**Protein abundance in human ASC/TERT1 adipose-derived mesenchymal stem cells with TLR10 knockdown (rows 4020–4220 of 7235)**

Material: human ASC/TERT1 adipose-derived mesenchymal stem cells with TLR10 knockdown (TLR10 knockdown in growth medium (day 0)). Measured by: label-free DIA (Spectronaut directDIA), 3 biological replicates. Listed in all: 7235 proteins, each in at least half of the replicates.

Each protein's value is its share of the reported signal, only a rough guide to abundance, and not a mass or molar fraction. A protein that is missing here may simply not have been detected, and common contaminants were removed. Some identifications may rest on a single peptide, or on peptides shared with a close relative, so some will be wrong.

| rank | gene | share (ppm) | detected in |
| --- | --- | --- | --- |
| 4020 | ULK1 | 14 | 3/3 |
| 4021 | NARS2 | 14 | 3/3 |
| 4022 | WDR48 | 14 | 3/3 |
| 4023 | GGCX | 14 | 3/3 |
| 4024 | PPFIA1 | 14 | 3/3 |
| 4025 | REEP6 | 14 | 3/3 |
| 4026 | INTS9 | 14 | 3/3 |
| 4027 | SMCHD1 | 14 | 3/3 |
| 4028 | THOC3 | 14 | 3/3 |
| 4029 | WIPF2 | 14 | 3/3 |
| 4030 | GLMN | 14 | 3/3 |
| 4031 | WASH6P | 14 | 3/3 |
| 4032 | ACTMAP | 14 | 3/3 |
| 4033 | TMEM160 | 14 | 3/3 |
| 4034 | TMEM223 | 14 | 3/3 |
| 4035 | MICAL1 | 14 | 3/3 |
| 4036 | HMGB1P1 | 14 | 3/3 |
| 4037 | FAM98A | 14 | 3/3 |
| 4038 | ASH2L | 14 | 3/3 |
| 4039 | RNF14 | 14 | 3/3 |
| 4040 | MRPL9 | 14 | 3/3 |
| 4041 | HOMER3 | 14 | 3/3 |
| 4042 | TRIAP1 | 14 | 3/3 |
| 4043 | ADNP2 | 14 | 2/3 |
| 4044 | VIRMA | 14 | 3/3 |
| 4045 | GALNT7 | 14 | 3/3 |
| 4046 | SMG8 | 14 | 3/3 |
| 4047 | MYO18A | 14 | 3/3 |
| 4048 | LGSN | 14 | 3/3 |
| 4049 | ST3GAL4 | 14 | 3/3 |
| 4050 | WWP2 | 14 | 3/3 |
| 4051 | SGO2 | 14 | 3/3 |
| 4052 | VPS39 | 14 | 3/3 |
| 4053 | PRPSAP1 | 14 | 3/3 |
| 4054 | SLC4A1AP | 14 | 3/3 |
| 4055 | CLCC1 | 14 | 3/3 |
| 4056 | NT5C | 14 | 3/3 |
| 4057 | ELP5 | 14 | 2/3 |
| 4058 | PVR | 14 | 3/3 |
| 4059 | RRM1 | 14 | 3/3 |
| 4060 | IK | 14 | 3/3 |
| 4061 | ADO | 14 | 3/3 |
| 4062 | EXT2 | 14 | 3/3 |
| 4063 | PDCD2L | 14 | 3/3 |
| 4064 | USP40 | 14 | 3/3 |
| 4065 | UNG | 14 | 3/3 |
| 4066 | ARB2A | 14 | 3/3 |
| 4067 | ACAD10 | 14 | 3/3 |
| 4068 | TSEN15 | 14 | 3/3 |
| 4069 | PDCL3 | 14 | 3/3 |
| 4070 | TRIM47 | 14 | 3/3 |
| 4071 | PDK1 | 14 | 3/3 |
| 4072 | TMEM131 | 14 | 3/3 |
| 4073 | RNF114 | 14 | 3/3 |
| 4074 | KRR1 | 14 | 3/3 |
| 4075 | FBXL8 | 14 | 3/3 |
| 4076 | UBE3C | 14 | 3/3 |
| 4077 | HDAC6 | 14 | 3/3 |
| 4078 | DDX60 | 14 | 3/3 |
| 4079 | RWDD4 | 14 | 3/3 |
| 4080 | KCT2 | 14 | 3/3 |
| 4081 | CASP4 | 14 | 3/3 |
| 4082 | MAN2C1 | 14 | 3/3 |
| 4083 | LSM1 | 14 | 3/3 |
| 4084 | TEX10 | 14 | 3/3 |
| 4085 | SCLY | 14 | 3/3 |
| 4086 | MOB2 | 14 | 3/3 |
| 4087 | THAP12 | 14 | 3/3 |
| 4088 | EMC3 | 14 | 3/3 |
| 4089 | CLCN3 | 14 | 3/3 |
| 4090 | STAU2 | 14 | 3/3 |
| 4091 | ITGB3 | 14 | 3/3 |
| 4092 | SURF1 | 14 | 3/3 |
| 4093 | STARD7 | 14 | 3/3 |
| 4094 | CHM | 14 | 3/3 |
| 4095 | EPHB4 | 14 | 3/3 |
| 4096 | SCO1 | 14 | 3/3 |
| 4097 | COL4A1 | 14 | 3/3 |
| 4098 | TMUB1 | 14 | 3/3 |
| 4099 | TMTC3 | 14 | 3/3 |
| 4100 | NCAPD2 | 14 | 3/3 |
| 4101 | ZCCHC3 | 14 | 3/3 |
| 4102 | PHC3 | 14 | 3/3 |
| 4103 | SHROOM2 | 14 | 3/3 |
| 4104 | RAP2C | 14 | 3/3 |
| 4105 | GTF3C2 | 14 | 3/3 |
| 4106 | FRYL | 14 | 3/3 |
| 4107 | GXYLT1 | 14 | 3/3 |
| 4108 | SLC12A9 | 14 | 3/3 |
| 4109 | IRS1 | 14 | 3/3 |
| 4110 | VPS8 | 14 | 3/3 |
| 4111 | DCUN1D3 | 14 | 3/3 |
| 4112 | CDK11B | 14 | 3/3 |
| 4113 | CTSO | 14 | 3/3 |
| 4114 | MRRF | 14 | 3/3 |
| 4115 | RIPK1 | 14 | 3/3 |
| 4116 | MORF4L1 | 14 | 3/3 |
| 4117 | SPRYD3 | 14 | 3/3 |
| 4118 | DCAF16 | 14 | 3/3 |
| 4119 | GTF2H2 | 14 | 3/3 |
| 4120 | EPG5 | 14 | 3/3 |
| 4121 | WDR33 | 13 | 3/3 |
| 4122 | RBBP9 | 13 | 3/3 |
| 4123 | RAB12 | 13 | 3/3 |
| 4124 | RNF123 | 13 | 3/3 |
| 4125 | TMSB15A/TMSB15B | 13 | 3/3 |
| 4126 | TBCEL | 13 | 3/3 |
| 4127 | RBM15 | 13 | 3/3 |
| 4128 | RABL2A/RABL2B | 13 | 3/3 |
| 4129 | UBE2H | 13 | 3/3 |
| 4130 | PRKCI | 13 | 3/3 |
| 4131 | USP25 | 13 | 3/3 |
| 4132 | OVGP1 | 13 | 3/3 |
| 4133 | TK2 | 13 | 3/3 |
| 4134 | CASP6 | 13 | 3/3 |
| 4135 | MTMR9 | 13 | 3/3 |
| 4136 | ATPAF1 | 13 | 3/3 |
| 4137 | YEATS2 | 13 | 3/3 |
| 4138 | NRBF2 | 13 | 3/3 |
| 4139 | EEFSEC | 13 | 3/3 |
| 4140 | MYCBP | 13 | 3/3 |
| 4141 | TFR2 | 13 | 2/3 |
| 4142 | GPN3 | 13 | 3/3 |
| 4143 | TOR1AIP2 | 13 | 3/3 |
| 4144 | IRF9 | 13 | 3/3 |
| 4145 | WDR81 | 13 | 3/3 |
| 4146 | EHHADH | 13 | 3/3 |
| 4147 | MRPS18A | 13 | 3/3 |
| 4148 | MRPS24 | 13 | 3/3 |
| 4149 | SFT2D2 | 13 | 3/3 |
| 4150 | NDUFB6 | 13 | 3/3 |
| 4151 | MARK3 | 13 | 3/3 |
| 4152 | APAF1 | 13 | 3/3 |
| 4153 | GRK2 | 13 | 3/3 |
| 4154 | SF3B5 | 13 | 3/3 |
| 4155 | NME2P1 | 13 | 3/3 |
| 4156 | APBA1 | 13 | 3/3 |
| 4157 | ACAD11 | 13 | 3/3 |
| 4158 | CROT | 13 | 3/3 |
| 4159 | DMAC2L | 13 | 3/3 |
| 4160 | UTP3 | 13 | 3/3 |
| 4161 | WAPL | 13 | 3/3 |
| 4162 | ZC3HC1 | 13 | 3/3 |
| 4163 | SPPL2B | 13 | 3/3 |
| 4164 | RANGRF | 13 | 3/3 |
| 4165 | MTHFR | 13 | 3/3 |
| 4166 | C6orf120 | 13 | 3/3 |
| 4167 | VPS50 | 13 | 3/3 |
| 4168 | AP5Z1 | 13 | 3/3 |
| 4169 | ZMYND8 | 13 | 3/3 |
| 4170 | MED22 | 13 | 3/3 |
| 4171 | TANK | 13 | 3/3 |
| 4172 | POLR1E | 13 | 3/3 |
| 4173 | VMA22 | 13 | 3/3 |
| 4174 | TMEM181 | 13 | 3/3 |
| 4175 | OSBP2 | 13 | 3/3 |
| 4176 | TRMT1L | 13 | 3/3 |
| 4177 | DUSP23 | 13 | 3/3 |
| 4178 | COQ8A | 13 | 3/3 |
| 4179 | APP | 13 | 3/3 |
| 4180 | TRIM31 | 13 | 3/3 |
| 4181 | GIPC1 | 13 | 3/3 |
| 4182 | ERI1 | 13 | 3/3 |
| 4183 | ARIH2 | 13 | 3/3 |
| 4184 | PTPN9 | 13 | 3/3 |
| 4185 | ADIRF | 13 | 3/3 |
| 4186 | KDM1B | 13 | 3/3 |
| 4187 | MTMR2 | 13 | 3/3 |
| 4188 | FXR2 | 13 | 3/3 |
| 4189 | ATP11C | 13 | 3/3 |
| 4190 | PTPRS | 13 | 3/3 |
| 4191 | SMAP2 | 13 | 3/3 |
| 4192 | TRIM32 | 13 | 3/3 |
| 4193 | GET4 | 13 | 3/3 |
| 4194 | SRSF4 | 13 | 3/3 |
| 4195 | NOB1 | 13 | 3/3 |
| 4196 | P4HTM | 13 | 3/3 |
| 4197 | ZFP91 | 13 | 3/3 |
| 4198 | CIZ1 | 13 | 3/3 |
| 4199 | PI4KAP1 | 13 | 3/3 |
| 4200 | DDAH2 | 13 | 3/3 |
| 4201 | USP8 | 13 | 3/3 |
| 4202 | BAG4 | 13 | 3/3 |
| 4203 | ELP1 | 13 | 3/3 |
| 4204 | SMIM13 | 13 | 3/3 |
| 4205 | RPE | 13 | 3/3 |
| 4206 | BLTP2 | 13 | 3/3 |
| 4207 | JAK1 | 13 | 3/3 |
| 4208 | BORCS6 | 13 | 3/3 |
| 4209 | BOD1L1 | 13 | 3/3 |
| 4210 | KIF1B | 13 | 3/3 |
| 4211 | BORCS8 | 13 | 3/3 |
| 4212 | MALT1 | 13 | 3/3 |
| 4213 | BFSP2 | 13 | 3/3 |
| 4214 | HLA-H | 13 | 3/3 |
| 4215 | ANKMY2 | 13 | 3/3 |
| 4216 | PITPNC1 | 13 | 3/3 |
| 4217 | PROCR | 13 | 3/3 |
| 4218 | IRF2BP2 | 13 | 3/3 |
| 4219 | TSPAN9 | 13 | 3/3 |
| 4220 | RIOK3 | 13 | 3/3 |